## Danio rerio Short-chain specific acyl-CoA dehydrogenase, mitochondrial (acads) [Q6AXI7]

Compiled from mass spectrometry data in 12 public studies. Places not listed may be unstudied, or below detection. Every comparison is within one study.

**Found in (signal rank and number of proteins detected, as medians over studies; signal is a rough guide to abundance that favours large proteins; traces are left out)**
- ventricle — #160 of 5000 (1 study)
- atrium — #280 of 5300 (1 study)
- heart — #210 of 1200 (1 study)
- heart atrium — #300 of 830 (1 study)
- liver — #610 of 3000 (2 studies, 380 to 850)
- heart ventricle — #270 of 440 (1 study)
- PAC2 cells — #1300 of 6400 (1 study)
- larval trunk — #1400 of 5700 (1 study)
- embryo — #990 of 2700 (2 studies, 970 to 1000)
- gastrointestinal tract — #800 of 1700 (1 study)
- sperm — #2500 of 4700 (1 study)